Title: Brain proteome of adult mangrove rivulus (Kryptolebias marmoratus) not exposed to ethinylestradiol (1 to 405 of 811)

The mangrove rivulus is a small killifish that usually lives as a self-fertilizing hermaphrodite, which makes it a model for environmental effects on near-identical individuals. The study asked whether exposure during early development to 17-alpha-ethinylestradiol, the synthetic estrogen in contraceptive pills and a common water pollutant, leaves lasting marks on the adult brain proteome. This page covers whole brains of adult control fish that were never exposed to the compound.

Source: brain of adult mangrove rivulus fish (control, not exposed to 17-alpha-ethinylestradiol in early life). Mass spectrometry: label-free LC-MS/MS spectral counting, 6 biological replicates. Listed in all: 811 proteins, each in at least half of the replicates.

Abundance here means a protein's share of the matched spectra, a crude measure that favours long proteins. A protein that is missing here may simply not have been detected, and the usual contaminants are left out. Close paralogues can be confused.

rank	gene or accession	description	amount (%)	detected in
1	XP_017273294.1		2.7	6/6
2	XP_017280887.1	tubulin beta-4B chain-like	2.1	6/6
3	XP_017273662.1	fructose-bisphosphate aldolase C	2	6/6
4	XP_017295617.1	spectrin alpha chain, non-erythrocytic 1 isoform X1	1.7	6/6
5	XP_017282923.1	creatine kinase B-type-like	1.7	6/6
6	XP_017272165.1	actin, cytoplasmic 1	1.5	6/6
7	XP_017274676.1	tubulin alpha-1B chain-like	1.3	6/6
8	XP_017265436.1	myelin basic protein-like isoform X1	1.2	6/6
9	XP_017265470.1	glyceraldehyde-3-phosphate dehydrogenase, testis-specific	1.2	6/6
10	XP_017274926.1	glial fibrillary acidic protein	1.1	6/6
11	XP_017288338.1	microtubule-associated protein 1A-like	1	6/6
12	XP_017282368.1	sodium/potassium-transporting ATPase subunit alpha-1 isoform X1	1	6/6
13	XP_017290397.1	fatty acid-binding protein, brain	1	6/6
14	XP_017281256.1	peptidyl-prolyl cis-trans isomerase-like	1	6/6
15	XP_017294439.1	heat shock cognate 70 kDa protein	1	6/6
16	XP_017279112.1	pyruvate kinase PKM-like isoform X1	0.94	6/6
17	XP_017267515.1		0.91	6/6
18	XP_017286149.1	apolipoprotein A-IV	0.9	6/6
19	XP_017270954.1	triosephosphate isomerase	0.9	6/6
20	XP_017284955.1	synaptic vesicle membrane protein VAT-1 homolog	0.88	6/6
21	XP_017288298.1	ATP synthase subunit beta, mitochondrial	0.85	6/6
22	XP_017278054.1	glutamine synthetase	0.85	6/6
23	XP_017262984.1		0.8	6/6
24	XP_017266814.1	keratin, type II cytoskeletal 8-like	0.78	6/6
25	XP_017270194.1	low molecular weight neuronal intermediate filament-like	0.76	6/6
26	XP_017265299.1	malate dehydrogenase, mitochondrial	0.76	6/6
27	XP_017275439.1	phosphoglycerate kinase 1	0.73	6/6
28	XP_017290483.1	malate dehydrogenase, cytoplasmic	0.68	6/6
29	XP_017264214.1	synapsin-2	0.67	6/6
30	XP_017276899.1	dihydropyrimidinase-related protein 3	0.65	6/6
31	XP_017280999.1	dihydropyrimidinase-related protein 2 isoform X1	0.64	6/6
32	XP_017290455.1		0.64	6/6
33	XP_017266167.1	neurofilament medium polypeptide isoform X1	0.63	6/6
34	XP_017280989.1	syntaxin-binding protein 1 isoform X1	0.58	6/6
35	XP_017290989.1	spectrin beta chain, non-erythrocytic 1-like isoform X2	0.58	6/6
36	XP_017289074.1	brain acid soluble protein 1 isoform X1	0.54	6/6
37	XP_017266833.1	keratin, type I cytoskeletal 18-like	0.54	6/6
38	XP_017294923.1	uncharacterized protein LOC108249815	0.53	6/6
39	XP_017294345.1	dehydrogenase/reductase SDR family member 12-like	0.52	6/6
40	XP_017285939.1	myoglobin-like	0.52	6/6
41	XP_017282553.1	glycogen phosphorylase, muscle form	0.52	6/6
42	XP_017292095.1		0.52	6/6
43	XP_017272525.1	alpha-internexin	0.51	6/6
44	XP_017261495.1	isocitrate dehydrogenase	0.51	6/6
45	XP_017283128.1	sodium/potassium-transporting ATPase subunit alpha-3-like	0.51	6/6
46	XP_017269274.1	neurofilament heavy polypeptide	0.5	6/6
47	XP_017277227.1	V-type proton ATPase subunit B, brain isoform	0.49	6/6
48	XP_017278001.1	serotransferrin-like	0.48	6/6
49	XP_017269806.1	fatty acid-binding protein, intestinal-like	0.47	6/6
50	XP_017264685.1	calmodulin	0.46	6/6
51	XP_017288387.1	creatine kinase U-type, mitochondrial-like	0.46	6/6
52	XP_017296107.1	myelin basic protein-like isoform X1	0.44	6/6
53	XP_017272773.1	synapsin-1-like isoform X1	0.44	6/6
54	XP_017272249.1	aconitate hydratase, mitochondrial	0.42	6/6
55	XP_017263331.1		0.41	6/6
56	XP_017278564.1	L-lactate dehydrogenase A chain	0.41	6/6
57	XP_017293322.1	glutamate dehydrogenase, mitochondrial	0.41	6/6
58	XP_017263999.1	ADP/ATP translocase 2	0.4	6/6
59	XP_017276631.1		0.4	6/6
60	XP_017263871.1	cofilin-1	0.39	6/6
61	XP_017276316.1	microtubule-associated protein 4-like isoform X1	0.39	6/6
62	XP_017297356.1	aspartate aminotransferase, mitochondrial	0.38	6/6
63	XP_017265154.1		0.38	6/6
64	XP_017283114.1	tubulin beta chain-like	0.37	6/6
65	XP_017270914.1	gamma-enolase	0.36	6/6
66	XP_017277768.1		0.36	6/6
67	XP_017283307.1	calcium/calmodulin-dependent protein kinase type II delta chain-like isoform X3	0.36	6/6
68	XP_017288478.1		0.35	6/6
69	XP_017290549.1	voltage-dependent anion-selective channel protein 2-like isoform X1	0.35	6/6
70	XP_017287440.1	fascin-like	0.34	6/6
71	XP_017293584.1	uncharacterized protein C7orf57-like isoform X1	0.34	6/6
72	XP_017296160.1	histone H2B 1/2	0.34	6/6
73	XP_017283205.1	phosphoglycerate mutase 1-like	0.32	6/6
74	XP_017261757.1		0.32	6/6
75	XP_017281864.1	L-lactate dehydrogenase B chain	0.32	6/6
76	XP_017268177.1	14-3-3 protein gamma-1	0.32	6/6
77	XP_017272657.1	dihydropyrimidinase-related protein 2-like	0.31	6/6
78	XP_017265971.1	neurofilament light polypeptide-like	0.31	6/6
79	XP_017284811.1	hemoglobin subunit beta-like	0.31	6/6
80	XP_017265228.1	synapsin-2-like	0.3	6/6
81	XP_017275305.1	voltage-dependent anion-selective channel protein 1	0.3	6/6
82	XP_017269273.1	transitional endoplasmic reticulum ATPase	0.3	6/6
83	XP_017287610.1		0.29	6/6
84	XP_017284380.1		0.28	6/6
85	XP_017291829.1	elongation factor 1-alpha	0.27	6/6
86	XP_017293633.1	stathmin-like	0.27	6/6
87	XP_017291070.1	aspartate aminotransferase, cytoplasmic-like	0.27	6/6
88	XP_017268040.1		0.27	6/6
89	XP_017288264.1	voltage-dependent anion-selective channel protein 2	0.26	6/6
90	XP_017265612.1	ES1 protein homolog, mitochondrial-like	0.26	6/6
91	XP_017274673.1	rab GDP dissociation inhibitor alpha	0.26	6/6
92	XP_017263075.1	cofilin-2	0.26	6/6
93	XP_017272319.1	peroxiredoxin-2	0.26	6/6
94	XP_017288392.1	protein disulfide-isomerase A3	0.26	6/6
95	XP_017293295.1	ADP/ATP translocase 2-like	0.26	6/6
96	XP_017270811.1	apolipoprotein Eb-like	0.25	6/6
97	XP_017270843.1	sodium/potassium-transporting ATPase subunit alpha-3 isoform X2	0.25	6/6
98	XP_017259474.1	glucose-6-phosphate isomerase-like, partial	0.25	6/6
99	XP_017275749.1	dynamin-3-like	0.25	6/6
100	XP_017290138.1	calretinin-like	0.24	6/6
101	XP_017263777.1	protein ATP1B4	0.24	6/6
102	XP_017267448.1	heat shock protein HSP 90-beta	0.24	6/6
103	XP_017281643.1	tubulin beta-4B chain	0.24	6/6
104	XP_017276428.1	MARCKS-related protein-like	0.24	6/6
105	XP_017275653.1	alpha-2-HS-glycoprotein-like	0.23	6/6
106	XP_017266815.1		0.23	6/6
107	XP_017264615.1	synaptosomal-associated protein 25 isoform X1	0.23	6/6
108	XP_017284816.1	hemoglobin subunit alpha-A	0.23	6/6
109	XP_017266276.1	FK506-binding protein 1-like	0.23	6/6
110	XP_017296694.1		0.22	6/6
111	XP_017266138.1	NAD(P) transhydrogenase, mitochondrial-like	0.22	6/6
112	XP_017273741.1	cytochrome b-c1 complex subunit 2, mitochondrial isoform X1	0.22	6/6
113	XP_017294474.1	guanine nucleotide-binding protein G(o) subunit alpha isoform X1	0.22	6/6
114	XP_017270423.1	reticulon-1 isoform X1	0.22	6/6
115	XP_017267152.1	V-type proton ATPase subunit E 1-like	0.22	6/6
116	XP_017284696.1	pyruvate dehydrogenase E1 component subunit beta, mitochondrial	0.21	6/6
117	XP_017286280.1	sodium/potassium-transporting ATPase subunit beta-3-like	0.21	6/6
118	XP_017269884.1	pyruvate carboxylase, mitochondrial	0.21	6/6
119	XP_017275533.1		0.2	6/6
120	XP_017290874.1		0.2	6/6
121	XP_017283158.1		0.2	6/6
122	XP_017268987.1	profilin-2-like isoform X1	0.2	6/6
123	XP_017280552.1	acyl-CoA-binding domain-containing protein 7	0.2	6/6
124	XP_017270685.1	transketolase-like	0.2	6/6
125	XP_017290006.1	thymosin beta-12	0.2	6/6
126	XP_017278045.1	tubulin beta chain-like isoform X1	0.19	6/6
127	XP_017274562.1	coactosin-like protein	0.19	6/6
128	XP_017262972.1		0.19	6/6
129	XP_017291889.1	phosphoglycerate mutase 1	0.19	6/6
130	XP_017292532.1	nucleoside diphosphate kinase B-like	0.19	6/6
131	XP_017287251.1	MARCKS-related protein	0.19	6/6
132	XP_017294799.1	endophilin-A1-like	0.19	6/6
133	XP_017270633.1		0.19	6/6
134	XP_017266290.1	gamma-soluble NSF attachment protein	0.19	6/6
135	XP_017273012.1	heterogeneous nuclear ribonucleoprotein A0-like	0.18	6/6
136	XP_017259415.1	syntaxin-1B	0.18	6/6
137	XP_017279684.1	ATP synthase subunit O, mitochondrial	0.18	6/6
138	XP_017296648.1	tubulin alpha-1B chain-like	0.18	6/6
139	XP_017269179.1	uncharacterized protein LOC108234475	0.18	6/6
140	XP_017292329.1		0.18	6/6
141	XP_017266533.1		0.17	6/6
142	XP_017297606.1	stress-70 protein, mitochondrial	0.17	6/6
143	XP_017273440.1	superoxide dismutase	0.17	6/6
144	XP_017276665.1	10 kDa heat shock protein, mitochondrial isoform X2	0.17	6/6
145	XP_017262755.1	elongation factor 2-like	0.17	6/6
146	XP_017283643.1	cytochrome c iso-1/iso-2	0.17	6/6
147	XP_017274764.1	citrate synthase, mitochondrial	0.17	6/6
148	XP_017296558.1		0.16	6/6
149	XP_017296724.1	cellular retinoic acid-binding protein 1	0.16	6/6
150	XP_017293947.1	microtubule-associated protein 1A	0.16	6/6
151	XP_017260543.1	aconitate hydratase, mitochondrial-like, partial	0.16	6/6
152	XP_017284046.1	semaphorin-7A-like	0.16	6/6
153	XP_017284717.1	14-3-3 protein beta/alpha-A	0.16	6/6
154	XP_017282692.1	sideroflexin-1-like	0.16	6/6
155	XP_017263676.1	ubiquitin carboxyl-terminal hydrolase isozyme L1-like	0.16	6/6
156	XP_017263182.1	alpha-adducin isoform X8	0.16	6/6
157	XP_017286566.1	high mobility group nucleosome-binding domain-containing protein 5-like	0.15	6/6
158	XP_017289178.1	gamma-synuclein isoform X1	0.15	6/6
159	XP_017282065.1	tubulin polymerization-promoting protein isoform X2	0.15	6/6
160	XP_017281084.1	ATP synthase subunit d, mitochondrial	0.15	6/6
161	XP_017261771.1	carbonic anhydrase 1-like	0.15	6/6
162	XP_017288038.1	secretogranin-2-like	0.15	6/6
163	XP_017269029.1	nucleolin	0.15	6/6
164	XP_017271581.1	aconitate hydratase, mitochondrial-like	0.15	6/6
165	XP_017263413.1	adenylate kinase isoenzyme 1	0.15	6/6
166	XP_017268342.1		0.15	6/6
167	XP_017271465.1	peripherin	0.15	6/6
168	XP_017275280.1	high mobility group nucleosome-binding domain-containing protein 5	0.15	6/6
169	XP_017267781.1	3-ketoacyl-CoA thiolase, mitochondrial	0.15	6/6
170	XP_017280635.1	cytochrome b-c1 complex subunit 1, mitochondrial-like	0.15	6/6
171	XP_017270675.1		0.15	6/6
172	XP_017279186.1	fatty acid-binding protein, heart	0.15	6/6
173	XP_017278502.1	excitatory amino acid transporter 2 isoform X2	0.14	6/6
174	XP_017273644.1	pyruvate dehydrogenase E1 component subunit alpha, mitochondrial-like	0.14	6/6
175	XP_017263313.1	78 kDa glucose-regulated protein	0.14	6/6
176	XP_017286144.1	neuromodulin-like	0.14	6/6
177	XP_017274920.1	LIM and SH3 domain protein 1	0.14	6/6
178	XP_017277110.1	dihydropyrimidinase-related protein 5-like isoform X1	0.14	6/6
179	XP_017264137.1	60S acidic ribosomal protein P2-like	0.14	6/6
180	XP_017285582.1	NADH-ubiquinone oxidoreductase 75 kDa subunit, mitochondrial	0.14	6/6
181	XP_017260264.1	V-type proton ATPase subunit G 1-like	0.14	6/6
182	XP_017273366.1	glutathione S-transferase Mu 3-like	0.13	6/6
183	XP_017281298.1		0.13	6/6
184	XP_017284817.1	hemoglobin subunit alpha-like	0.13	6/6
185	XP_017268071.1	vesicle-associated membrane protein 2	0.13	6/6
186	XP_017292352.1	protein disulfide-isomerase	0.13	6/6
187	XP_017283633.1	beta-soluble NSF attachment protein	0.13	6/6
188	XP_017270322.1	ubiquitin-conjugating enzyme E2 N-like	0.13	6/6
189	XP_017291485.1		0.13	6/6
190	XP_017281159.1	tubulin beta-4B chain-like	0.13	6/6
191	XP_017297318.1	calcium/calmodulin-dependent protein kinase type II subunit alpha	0.13	6/6
192	XP_017281162.1	clathrin light chain A isoform X1	0.13	6/6
193	XP_017291345.1	ependymin-2-like	0.13	6/6
194	XP_017267806.1	voltage-dependent anion-selective channel protein 3 isoform X2	0.13	6/6
195	XP_017273533.1	dihydrolipoyllysine-residue acetyltransferase component of pyruvate dehydrogenase complex, mitochondrial	0.13	6/6
196	XP_017267255.1	trifunctional enzyme subunit beta, mitochondrial	0.13	6/6
197	XP_017278413.1	WD repeat-containing protein 1	0.12	6/6
198	XP_017264825.1	14-3-3 protein beta/alpha-1	0.12	6/6
199	XP_017274704.1	neurofilament medium polypeptide-like isoform X2	0.12	6/6
200	XP_017294678.1	dihydropyrimidinase-related protein 2-like isoform X1	0.12	6/6
201	XP_017294557.1	adenylyl cyclase-associated protein 1	0.12	6/6
202	XP_017294714.1	voltage-dependent anion-selective channel protein 2-like	0.12	6/6
203	XP_017284507.1	serine/threonine-protein phosphatase 2A 65 kDa regulatory subunit A beta isoform	0.12	6/6
204	XP_017280997.1	gelsolin-like isoform X2	0.11	6/6
205	XP_017266291.1	medium-chain specific acyl-CoA dehydrogenase, mitochondrial	0.11	6/6
206	XP_017272228.1	serine/arginine repetitive matrix protein 2-like isoform X2	0.11	6/6
207	XP_017273575.1	high mobility group protein B1	0.11	6/6
208	XP_017272194.1	KH domain-containing, RNA-binding, signal transduction-associated protein 1-like	0.11	6/6
209	XP_017270875.1	SH3 domain-binding protein 1-like	0.11	6/6
210	XP_017261426.1	electron transfer flavoprotein subunit alpha, mitochondrial	0.11	6/6
211	XP_017265849.1	myristoylated alanine-rich C-kinase substrate-like	0.11	6/6
212	XP_017289158.1	reticulon-4 isoform X1	0.11	6/6
213	XP_017282955.1	serine/threonine-protein phosphatase 2B catalytic subunit alpha isoform-like isoform X2	0.11	6/6
214	XP_017281049.1	complexin-1-like	0.11	6/6
215	XP_017264458.1	dynactin subunit 2 isoform X1	0.11	6/6
216	XP_017285034.1	ATP-dependent 6-phosphofructokinase, platelet type isoform X4	0.11	6/6
217	XP_017295185.1		0.11	6/6
218	XP_017264099.1	protein deglycase DJ-1	0.11	6/6
219	XP_017284165.1	cytochrome c oxidase subunit 5A, mitochondrial	0.11	6/6
220	XP_017262502.1	heterogeneous nuclear ribonucleoprotein M-like isoform X1	0.11	6/6
221	XP_017283603.1	elongation factor Tu, mitochondrial	0.1	6/6
222	XP_017260642.1	cytochrome c oxidase subunit 4 isoform 1, mitochondrial	0.1	6/6
223	XP_017266427.1	vimentin	0.1	6/6
224	XP_017289470.1	tubulin beta-4B chain	0.1	6/6
225	XP_017292492.1	peptidyl-prolyl cis-trans isomerase B	0.1	6/6
226	XP_017272180.1	dihydrolipoyllysine-residue succinyltransferase component of 2-oxoglutarate dehydrogenase complex, mitochondrial-like	0.1	6/6
227	XP_017260427.1	CD59 glycoprotein	0.1	6/6
228	XP_017296798.1	alanine--tRNA ligase, cytoplasmic	0.1	6/6
229	XP_017285241.1		0.099	6/6
230	XP_017291896.1	acetyl-CoA acetyltransferase, mitochondrial	0.097	6/6
231	XP_017275404.1	AP-1 complex subunit beta-1	0.097	6/6
232	XP_017272469.1	choline transporter-like protein 2 isoform X1	0.097	6/6
233	XP_017260440.1	sodium/potassium-transporting ATPase subunit beta-3-like	0.096	6/6
234	XP_017283278.1	phosphatidylethanolamine-binding protein 1	0.096	6/6
235	XP_017277848.1	protein phosphatase 1 regulatory subunit 7	0.096	6/6
236	XP_017259533.1	delta-1-pyrroline-5-carboxylate dehydrogenase, mitochondrial isoform X1	0.096	6/6
237	XP_017283835.1		0.095	6/6
238	XP_017266548.1	myelin protein P0 isoform X1	0.094	6/6
239	XP_017267148.1	myotrophin	0.093	6/6
240	XP_017281580.1	ubiquitin-conjugating enzyme E2 variant 2	0.093	6/6
241	XP_017275465.1	glutathione S-transferase A-like	0.093	6/6
242	XP_017288470.1	protein NDRG3-like isoform X2	0.092	6/6
243	XP_017271476.1	F-actin-capping protein subunit beta isoform X1	0.091	6/6
244	XP_017277413.1	parvalbumin beta-like	0.091	6/6
245	XP_017296094.1	amphiphysin isoform X3	0.091	6/6
246	XP_017292873.1	alpha-actinin-4 isoform X2	0.091	6/6
247	XP_017259252.1	prothymosin alpha-B-like	0.09	6/6
248	XP_017277069.1	visinin-like protein 1	0.09	6/6
249	XP_017261552.1		0.09	6/6
250	XP_017294503.1	eukaryotic translation initiation factor 5A-2	0.09	6/6
251	XP_017277251.1	40S ribosomal protein S2	0.09	6/6
252	XP_017274044.1	histone H1.0-B	0.09	6/6
253	XP_017276049.1	phosphoglucomutase-1	0.09	6/6
254	XP_017264977.1		0.089	6/6
255	XP_017293240.1	ATP synthase-coupling factor 6, mitochondrial	0.088	6/6
256	XP_017268268.1	enoyl-CoA hydratase, mitochondrial	0.088	6/6
257	XP_017265654.1	ubiquitin carboxyl-terminal hydrolase isozyme L3	0.088	6/6
258	XP_017294377.1	aldehyde dehydrogenase, mitochondrial	0.086	6/6
259	XP_017266750.1		0.086	6/6
260	XP_017264876.1	peptidyl-prolyl cis-trans isomerase FKBP1A-like	0.085	6/6
261	XP_017296268.1	carbonyl reductase	0.085	6/6
262	XP_017286470.1	elongation factor 1-alpha 1	0.084	6/6
263	XP_017273619.1	synaptojanin-1 isoform X6	0.084	6/6
264	XP_017295297.1	succinate-semialdehyde dehydrogenase, mitochondrial	0.083	6/6
265	XP_017266960.1	ATP synthase subunit gamma, mitochondrial isoform X1	0.082	6/6
266	XP_017273977.1		0.081	6/6
267	XP_017275021.1	fatty acid-binding protein, heart-like	0.081	6/6
268	XP_017278630.1	MICOS complex subunit MIC60	0.081	6/6
269	XP_017284090.1	septin-7 isoform X2	0.081	6/6
270	XP_017262900.1	peroxiredoxin-6-like	0.079	6/6
271	XP_017269215.1	uncharacterized protein LOC108234508	0.079	6/6
272	XP_017289182.1		0.079	6/6
273	XP_017268717.1	polyadenylate-binding protein 1	0.077	6/6
274	XP_017277611.1	phospholipid hydroperoxide glutathione peroxidase, mitochondrial-like	0.076	6/6
275	XP_017279178.1	electron transfer flavoprotein subunit beta	0.075	6/6
276	XP_017290784.1	serine/arginine-rich splicing factor 1	0.075	6/6
277	XP_017270149.1		0.074	6/6
278	XP_017259365.1	glutamate receptor U1-like	0.073	6/6
279	XP_017290758.1		0.073	6/6
280	XP_017279683.1	serine/threonine-protein phosphatase 2A catalytic subunit beta isoform-like	0.073	6/6
281	XP_017282704.1	fructose-bisphosphate aldolase B	0.073	6/6
282	XP_017277107.1	trifunctional enzyme subunit alpha, mitochondrial	0.073	6/6
283	XP_017272983.1	neuronal membrane glycoprotein M6-a	0.073	6/6
284	XP_017279370.1	myc box-dependent-interacting protein 1-like isoform X2	0.073	6/6
285	XP_017275086.1	cytochrome b-c1 complex subunit Rieske, mitochondrial	0.072	6/6
286	XP_017273057.1	ATP synthase F(0) complex subunit B1, mitochondrial	0.071	6/6
287	XP_017275646.1	peroxiredoxin-1	0.07	6/6
288	XP_017295561.1	tropomodulin-3	0.07	6/6
289	XP_017268150.1	peroxiredoxin-5, mitochondrial	0.07	6/6
290	XP_017259659.1	protein SET-like	0.07	6/6
291	XP_017263843.1		0.069	6/6
292	XP_017292742.1	AP-2 complex subunit alpha-1-like, partial	0.069	6/6
293	XP_017281090.1	LOW QUALITY PROTEIN: complement C3-like	0.068	6/6
294	XP_017277023.1		0.068	6/6
295	XP_017281182.1	dihydropyrimidinase-related protein 1-like isoform X1	0.068	6/6
296	XP_017287527.1	protein NDRG2-like	0.067	6/6
297	XP_017269581.1	cytoplasmic dynein 1 heavy chain 1 isoform X1	0.067	6/6
298	XP_017288669.1	thioredoxin	0.067	6/6
299	XP_017279670.1	heterogeneous nuclear ribonucleoprotein A/B-like	0.067	6/6
300	XP_017267783.1	septin-5 isoform X1	0.066	6/6
301	XP_017288945.1		0.066	6/6
302	XP_017274875.1	NADH dehydrogenase [ubiquinone] flavoprotein 1, mitochondrial	0.066	6/6
303	XP_017286603.1		0.066	6/6
304	XP_017271993.1	40S ribosomal protein SA isoform X1	0.065	6/6
305	XP_017283635.1	mitogen-activated protein kinase 1-like	0.065	6/6
306	XP_017275282.1	transcriptional activator protein Pur-alpha	0.065	6/6
307	XP_017275359.1	neural cell adhesion molecule 1-like isoform X3	0.064	6/6
308	XP_017261111.1	cytochrome c oxidase subunit 5A, mitochondrial-like	0.063	6/6
309	XP_017283073.1	triosephosphate isomerase	0.062	6/6
310	XP_017290167.1	calcium/calmodulin-dependent protein kinase type II delta 2 chain isoform X1	0.061	6/6
311	XP_017266142.1		0.06	6/6
312	XP_017284608.1	kininogen-1-like	0.059	6/6
313	XP_017291772.1	creatine kinase M-type	0.058	6/6
314	XP_017281856.1	rab GDP dissociation inhibitor beta-like	0.058	6/6
315	XP_017267485.1	serine/arginine-rich splicing factor 5-like	0.057	6/6
316	XP_017283750.1	macrophage migration inhibitory factor	0.057	6/6
317	XP_017294305.1		0.056	6/6
318	XP_017286447.1	myosin light polypeptide 6-like	0.056	6/6
319	XP_017271510.1	serine/arginine-rich splicing factor 3	0.055	6/6
320	XP_017274836.1	glia maturation factor beta	0.055	6/6
321	XP_017261157.1	succinyl-CoA ligase	0.055	6/6
322	XP_017263759.1		0.055	6/6
323	XP_017279901.1	D-3-phosphoglycerate dehydrogenase	0.055	6/6
324	XP_017287337.1		0.055	6/6
325	XP_017288315.1	hemopexin-like	0.054	6/6
326	XP_017268419.1	fatty acid-binding protein, brain-like	0.054	6/6
327	XP_017264349.1	parathymosin-like	0.053	6/6
328	XP_017267961.1	stress-induced-phosphoprotein 1	0.053	6/6
329	XP_017276092.1	pyridoxal kinase-like isoform X1	0.052	6/6
330	XP_017282543.1		0.051	6/6
331	XP_017272851.1		0.051	6/6
332	XP_017287539.1	astrocytic phosphoprotein PEA-15	0.05	6/6
333	XP_017287024.1	DNA-(apurinic or apyrimidinic site) lyase	0.05	6/6
334	XP_017267854.1	clathrin heavy chain 1-like isoform X1	0.05	6/6
335	XP_017262333.1	3-hydroxyacyl-CoA dehydrogenase type-2 isoform X1	0.05	6/6
336	XP_017286423.1	actin-related protein 2	0.05	6/6
337	XP_017283979.1	sorcin	0.049	6/6
338	XP_017282386.1	microtubule-associated protein 2-like isoform X3	0.049	6/6
339	XP_017292357.1		0.049	6/6
340	XP_017287332.1	ras-related C3 botulinum toxin substrate 3 isoform X1	0.049	6/6
341	XP_017285285.1	src substrate cortactin	0.049	6/6
342	XP_017288704.1	peptidyl-prolyl cis-trans isomerase NIMA-interacting 1	0.049	5/6
343	XP_017277028.1	histone H1-like	0.049	6/6
344	XP_017280765.1		0.049	6/6
345	XP_017288498.1	thymosin beta-like	0.048	6/6
346	XP_017286798.1	succinyl-CoA:3-ketoacid coenzyme A transferase 1, mitochondrial	0.048	6/6
347	XP_017286823.1	40S ribosomal protein S28	0.048	6/6
348	XP_017262455.1	vitellogenin-1-like	0.048	6/6
349	XP_017280704.1	14-3-3 protein beta/alpha-B-like	0.048	6/6
350	XP_017272792.1	rabphilin-3A isoform X1	0.048	6/6
351	XP_017289541.1		0.047	6/6
352	XP_017292846.1	UMP-CMP kinase	0.047	5/6
353	XP_017264181.1		0.047	5/6
354	XP_017275864.1	actin-related protein 2/3 complex subunit 5	0.047	6/6
355	XP_017262346.1	calreticulin-like	0.047	6/6
356	XP_017282963.1	V-type proton ATPase subunit B, brain isoform-like	0.047	6/6
357	XP_017278410.1	keratin, type I cytoskeletal 18-like	0.047	6/6
358	XP_017284956.1	prohibitin	0.047	6/6
359	XP_017285815.1		0.046	5/6
360	XP_017286958.1	cytochrome c oxidase subunit 6C-1	0.045	6/6
361	XP_017282487.1		0.045	6/6
362	XP_017290657.1	tubulin polymerization-promoting protein family member 3-like, partial	0.045	6/6
363	XP_017282783.1	40S ribosomal protein S12	0.044	6/6
364	XP_017292292.1	proteasome subunit alpha type-1	0.044	6/6
365	XP_017265499.1	succinate dehydrogenase [ubiquinone] flavoprotein subunit, mitochondrial	0.044	5/6
366	XP_017289908.1	chromobox protein homolog 1-like	0.044	6/6
367	XP_017287437.1		0.044	6/6
368	XP_017259420.1	guanine nucleotide-binding protein G(o) subunit alpha	0.044	6/6
369	XP_017293019.1	succinyl-CoA ligase	0.044	6/6
370	XP_017271526.1	myosin light polypeptide 6-like	0.044	6/6
371	XP_017283912.1	phosphatidylinositol 5-phosphate 4-kinase type-2 alpha isoform X1	0.044	6/6
372	XP_017273011.1	heterogeneous nuclear ribonucleoprotein A0-like	0.044	6/6
373	XP_017297321.1		0.044	6/6
374	XP_017270462.1		0.043	6/6
375	XP_017282014.1	hepatoma-derived growth factor isoform X1	0.043	6/6
376	XP_017283745.1	GTP-binding nuclear protein Ran	0.043	6/6
377	XP_017261842.1		0.043	5/6
378	XP_017271988.1		0.043	6/6
379	XP_017279335.1	tubulin alpha chain-like	0.043	6/6
380	XP_017297675.1	protein S100-B	0.042	6/6
381	XP_017268988.1	profilin-2-like isoform X2	0.042	6/6
382	XP_017262604.1	ATP synthase subunit delta, mitochondrial	0.042	6/6
383	XP_017279631.1		0.042	6/6
384	XP_017273128.1	ATP synthase subunit epsilon, mitochondrial	0.042	6/6
385	XP_017269348.1	RNA-binding protein EWS	0.041	6/6
386	XP_017289520.1	lamin-B1	0.041	6/6
387	XP_017288807.1	synaptic vesicle glycoprotein 2A	0.041	6/6
388	XP_017286590.1	non-histone chromosomal protein HMG-14B-like	0.041	6/6
389	XP_017278238.1	heterogeneous nuclear ribonucleoprotein A3	0.041	6/6
390	XP_017264168.1	solute carrier family 12 member 5-like isoform X2	0.041	6/6
391	XP_017260961.1	retinal dehydrogenase 2	0.041	6/6
392	XP_017295703.1		0.04	6/6
393	XP_017292743.1		0.04	6/6
394	XP_017280734.1	catenin beta-1-like	0.04	6/6
395	XP_017267031.1		0.04	6/6
396	XP_017264508.1	peptidyl-prolyl cis-trans isomerase FKBP3	0.04	6/6
397	XP_017261229.1	zona pellucida sperm-binding protein 3-like	0.04	6/6
398	XP_017288577.1	histone H1-like	0.039	6/6
399	XP_017264755.1	secretogranin-1	0.039	6/6
400	XP_017276874.1		0.039	5/6
401	XP_017283780.1	elongation factor 1-gamma	0.038	6/6
402	XP_017265035.1		0.038	6/6
403	XP_017276584.1	acyl-CoA-binding protein	0.038	6/6
404	XP_017289710.1		0.038	6/6
405	XP_017292000.1		0.038	6/6

Neuronal and glial proteins rank high, including tubulins, aldolase C, brain-type creatine kinase, myelin basic protein, glial fibrillary acidic protein, neurofilaments and synapsin-2. Serotransferrin and apolipoprotein A-IV are blood-borne proteins and reflect blood retained in the tissue. Several highly ranked entries carry no protein name.